**Ribose 1-phosphate**

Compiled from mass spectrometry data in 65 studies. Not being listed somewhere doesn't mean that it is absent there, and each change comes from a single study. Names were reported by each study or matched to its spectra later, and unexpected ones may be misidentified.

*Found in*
  liver (Mus musculus)  8 studies
  blood serum (Mus musculus)  5 studies
  blood plasma (Homo sapiens)  4 studies
  K562 cells (Homo sapiens)  4 studies
  blood plasma (Mus musculus)  3 studies
  skeletal muscle (Bos taurus)  2 studies
  red blood cells (Homo sapiens)  2 studies
  kidney (Mus musculus)  2 studies
  peritoneal macrophages (Mus musculus)  2 studies
  heart (Mus musculus)  2 studies
  spleen (Mus musculus)  2 studies
  retina (Mus musculus)  2 studies
  bone marrow-derived macrophages (Mus musculus)  2 studies
  liver (Rattus norvegicus)  2 studies
  right ventricle (Rattus norvegicus)  2 studies
  cultured cells (Saccharomyces cerevisiae)  2 studies
  cultured cells (Escherichia coli)  1 study
  HepG2 cells (Homo sapiens)  1 study
  platelets (Homo sapiens)  1 study
  MCF7 cells (Homo sapiens)  1 study
  NCI/ADR-RES cells (Homo sapiens)  1 study
  induced neurons (Homo sapiens)  1 study
  midbrain organoids (Homo sapiens)  1 study
  fallopian tube epithelial cells (Homo sapiens)  1 study
  ovarian cancer cells (Homo sapiens)  1 study
  A375 cells (Homo sapiens)  1 study
  KURAMOCHI cells (Homo sapiens)  1 study
  U2OS cells (Homo sapiens)  1 study
  MDA-MB-453 cells (Homo sapiens)  1 study
  blood (Homo sapiens)  1 study
  NALM-6 cells (Homo sapiens)  1 study
  REH cells (Homo sapiens)  1 study
  SEM cells from CNS (Homo sapiens)  1 study
  SEM cells (Homo sapiens)  1 study
  lung (Mus musculus)  1 study
  podocytes (Mus musculus)  1 study
  cerebrospinal fluid (Mus musculus)  1 study
  macrophages (Mus musculus)  1 study
  macrophages (Mus musculus with Homo sapiens)  1 study
  peritoneal macrophages (Mus musculus with Homo sapiens)  1 study
  red blood cells (Mus musculus)  1 study
  feces (Mus musculus)  1 study
  duodenum (Mus musculus)  1 study
  brain (Mus musculus)  1 study
  colon (Mus musculus)  1 study
  blood CD8+ T cells (Mus musculus)  1 study
  spleen and lymph node CD8+ T cells (Mus musculus)  1 study
  hippocampus (Mus musculus)  1 study
  peripheral blood mononuclear cells (Mus musculus)  1 study
  spleen macrophages (Mus musculus)  1 study
  HY19636 cells (Mus musculus)  1 study
  MEL cells (Mus musculus)  1 study
  embryonic liver (Mus musculus)  1 study
  CAR-T cells (Mus musculus)  1 study
  CD8 CAR-T cells (Mus musculus)  1 study
  urine (Mus musculus)  1 study
  bone marrow-derived macrophages (Mus musculus with Escherichia coli)  1 study
  brown adipose tissue (Mus musculus)  1 study
  rumen fluid (Ovis aries)  1 study
  hippocampus (Rattus norvegicus)  1 study
  right atrium (Rattus norvegicus)  1 study
  feces (microbial community with Mus musculus)  1 study

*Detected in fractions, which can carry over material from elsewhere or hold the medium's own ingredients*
  cultured cells, culture medium (Eggerthella lenta)  1 study
  CAR-T cells, culture medium (Homo sapiens)  1 study

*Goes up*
  vemurafenib-resistant vs parental — human A375 melanoma cells — 6.8x (n=4)
  offspring high-fat diet vs control diet, mothers on control diet — serum of adult male C57BL/6J mice — 5.4x (n=7)
  11 Gy irradiation vs not irradiated, both after saline infusion — colon of mice — 3.6x (n=4)
  100 nM vs 2,000 nM folic acid, vehicle — human K562 cells — 4.6x (n=3)
  100 nM folic acid vs 2000 nM folic acid — human K562 cells — 4.1x (n=3)
  SHIN1 (1.25 uM, 48 h) vs vehicle, both in 2000 nM folic acid — human K562 cells — 6.4x (n=3)
  100 nM vs 2000 nM folic acid for 48 h — human K562 cells — 2.5x (n=3)
  50 nM vs 2000 nM folic acid for 48 h — human K562 cells — 3.1x (n=3)
  20 nM vs 2000 nM folic acid for 48 h — human K562 cells — 3.5x (n=3)
  0 nM vs 2000 nM folic acid for 48 h — human K562 cells — 3.8x (n=3)
  100 nM folic acid for 4 days vs 2,000 nM folic acid — human K562 cells — 5.9x (n=4)
  100 nM folic acid for 8 days vs 2,000 nM folic acid — human K562 cells — 6.8x (n=3)
  100 nM vs 2000 nM folic acid for 6 days, both with vehicle — human K562 cells — 9.7x (n=4)
  engulfing vs non-engulfing macrophages after 4 h with necrotic Jurkat cells — mouse macrophages cultured with necrotic Jurkat cells — 1.9x (n=3)
  100 nM folic acid vs 2,000 nM folic acid, both with vehicle — mouse erythroleukemia (MEL) cells — 2.4x (n=3)
  100 nM folic acid vs 2000 nM folic acid, both with vehicle — mouse erythroleukemia (MEL) cells — 2.7x (n=3)
  SHIN1 (1.25 uM) vs vehicle, both in 2000 nM folic acid — mouse erythroleukemia (MEL) cells — 4x (n=3)
  100 nM folic acid for 2 days vs 2,000 nM folic acid — mouse erythroleukemia (MEL) cells in culture — 5.2x (n=4)
  100 nM folic acid for 4 days vs 2,000 nM folic acid — mouse erythroleukemia (MEL) cells in culture — 2.7x (n=4)
  100 nM folic acid for 6 days vs 2,000 nM folic acid — mouse erythroleukemia (MEL) cells in culture — 1.8x (n=3)
  100 nM folic acid for 8 days vs 2,000 nM folic acid — mouse erythroleukemia (MEL) cells in culture — 1.6x (n=3)
  100 nM vs 2000 nM folic acid, both with vehicle — mouse erythroleukemia (MEL) cells — 2.8x (n=4)
  BCS vs vehicle — human MOLT16 leukemia cells — 7.3x (n=3)
  BCS vs vehicle — human NALM6 leukemia cells — 3.8x (n=3)
  4 °C with agitation vs 22 °C with agitation, day 7 of storage — donated human platelet concentrates in plasma — 1.6x (n=8)
  4 °C with agitation vs 22 °C with agitation, day 14 of storage — donated human platelet concentrates in plasma — 3.4x (n=8)
  4 °C without agitation vs 22 °C with agitation, day 14 of storage — donated human platelet concentrates in plasma — 3.4x (n=8)
  BCS vs vehicle — human REH leukemia cells — 1.6x (n=3)
  11 Gy irradiation vs not irradiated, both saline-infused — spleen of mice — 2.8x (n=4)
  AP20187 24 h vs vehicle, wild-type ATF4 — human U2OS osteosarcoma cells with AP20187-dimerizable PERK — 1.6x (n=3)

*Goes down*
  8 Gy irradiation vs not irradiated, iron-loaded — blood plasma of mice — 2.6x (n=5)
  iron dextran infusion vs saline infusion — feces of mice — 1.6x (n=27)
  8 Gy irradiation vs not irradiated, both after iron dextran infusion — stool of mice — 3.3x (n=5)
  11 Gy irradiation vs not irradiated, both after iron dextran infusion — stool of mice — 2.3x (n=5)
  DON vs untreated — HY19636 mouse pancreatic ductal adenocarcinoma cells — 1.7x (n=3)
  DRP-104 vs untreated — HY19636 mouse pancreatic ductal adenocarcinoma cells — 2.4x (n=3)
  inosine vs vehicle, in 2,000 nM folic acid — human K562 cells — 2x (n=3)
  inosine vs vehicle, in 100 nM folic acid — human K562 cells — 9.5x (n=3)
  GF109203X (5 µM, 6 days) vs vehicle, both in 100 nM folic acid — human K562 cells — 1.5x (n=4)
  inosine vs vehicle, both in 2,000 nM folic acid — mouse erythroleukemia (MEL) cells — 3.1x (n=3)
  inosine vs vehicle, both in 100 nM folic acid — mouse erythroleukemia (MEL) cells — 8.3x (n=3)
  AICAR (500 nM) vs vehicle, both in 2000 nM folic acid — mouse erythroleukemia (MEL) cells — 3.2x (n=3)
  GF109203X vs vehicle, both at 100 nM folic acid — mouse erythroleukemia (MEL) cells — 12x (n=4)
  BCS plus copper chloride vs BCS alone — human MOLT16 leukemia cells — 7.1x (n=3)
  BCS plus copper chloride vs BCS alone — human NALM6 leukemia cells — 4x (n=3)
  25 min ischemia with 30 min reperfusion vs non-ischemic control — right atrial tissue of ex vivo Langendorff-perfused rat hearts — 1.7x (n=3)
  pasture-finished vs grain-finished — cooked pectoralis profundus muscle of Black Angus cattle — 1.5x (n=17)

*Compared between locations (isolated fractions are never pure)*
  CNS vs spleen, on copper replete diet — Homo sapiens — 2x lower (n=6)